== Ano9 Anoctamin-9, Mus musculus ==

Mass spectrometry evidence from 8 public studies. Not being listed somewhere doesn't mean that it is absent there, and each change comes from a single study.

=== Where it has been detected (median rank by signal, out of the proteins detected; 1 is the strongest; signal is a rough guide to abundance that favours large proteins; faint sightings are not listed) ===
- small intestine epithelium  rank 2000 of 4900 (1 study)
- colon epithelial cells  rank 2900 of 7300 (2 studies, 2800 to 2900)
- jejunum  rank 4200 of 7600 (2 studies, 3800 to 4600)
- colon epithelium (Mus musculus with Citrobacter rodentium)  rank 3800 of 6300 (1 study)
- small intestine  rank 4100 of 6900 (1 study)

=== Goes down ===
- mouse MIN6 pancreatic beta-cells | Tmed6 knockdown vs control | 1.6× (n=4)